upp (Uracil phosphoribosyltransferase), Staphylococcus aureus [Q2FWE6]

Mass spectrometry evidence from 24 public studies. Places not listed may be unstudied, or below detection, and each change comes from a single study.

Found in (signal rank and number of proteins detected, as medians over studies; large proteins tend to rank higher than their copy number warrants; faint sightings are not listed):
* cultured cells; rank 120 of 1300 (22 studies, middle half 90 to 160)

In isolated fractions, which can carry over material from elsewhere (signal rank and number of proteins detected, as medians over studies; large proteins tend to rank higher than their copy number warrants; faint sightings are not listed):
* cultured cells, cell surface; rank 73 of 750 (1 study)
* cultured cells, cytoplasm; rank 110 of 730 (1 study)
* cultured cells, insoluble fraction; rank 110 of 600 (1 study)
* cultured cells, culture medium; rank 160 of 1000 (2 studies, 110 to 220)

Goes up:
* Stk1 (pknB) disruption vs control sdrE disruption — Staphylococcus aureus USA300 JE2 transposon mutants grown overnight in Todd Hewitt broth — 1.8x (n=4)
* A549 cell infection environment vs TSB medium — ciprofloxacin-resistant Staphylococcus aureus (strain NCTC 8325 background) — 1.5x (n=3)
* A549 cell infection environment vs TSB medium — ciprofloxacin-sensitive Staphylococcus aureus (strain NCTC 8325 background) — 1.7x (n=3)
* growth in milk vs growth on BHI — Staphylococcus aureus JE2 (MRSA) cultures grown on agar — 1.5x (n=5)